== tomm-20 (Mitochondrial import receptor subunit TOM20 homolog) in Caenorhabditis elegans ==

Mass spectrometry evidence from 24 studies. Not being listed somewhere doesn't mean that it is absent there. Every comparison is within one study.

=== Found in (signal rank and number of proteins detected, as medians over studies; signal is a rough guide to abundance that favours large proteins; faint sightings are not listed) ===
* whole body — #460 of 5200 (6 studies, 260 to 1100)
* L4 larva — #580 of 3800 (2 studies, 500 to 660)
* germline — #330 of 720 (1 study)
* adult worm — #560 of 2100 (1 study)
* young adult — #940 of 5200 (2 studies, 640 to 1200)
* gonad — #660 of 2500 (1 study)
* larva — #860 of 3300 (1 study)
* whole organism — #1100 of 4500 (5 studies, 610 to 1400)
* dauer larva — #1200 of 3100 (1 study)
* intestine — #980 of 2100 (1 study)
* whole animal — #1600 of 5000 (3 studies, 1200 to 1700)
* gravid adult — #1800 of 3400 (1 study)

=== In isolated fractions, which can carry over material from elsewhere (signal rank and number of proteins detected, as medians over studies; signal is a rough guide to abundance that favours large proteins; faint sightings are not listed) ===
* L4 larva, mitochondria — #380 of 5900 (1 study)
* whole animal, polysomes — #570 of 2900 (1 study)

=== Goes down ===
* adult day 5 vs adult day 1 — single whole adult Caenorhabditis elegans worms — 1.7× (n=11)
* day 5 vs day 1 of adulthood, wild type — whole adult C. elegans worms — 1.6× (n=4)
* day 15 vs day 1 of adulthood, wild type — whole adult C. elegans worms — 1.6× (n=4)

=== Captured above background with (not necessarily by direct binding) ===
* ENDU-2::EGFP pull-down vs control pull-down — anti-GFP immunoprecipitates from Caenorhabditis elegans animals — quantified only in ENDU-2 IP (n=2)

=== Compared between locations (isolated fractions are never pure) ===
* gonad vs intestine, single-worm tissue — Caenorhabditis elegans — 2.1× higher (n=6)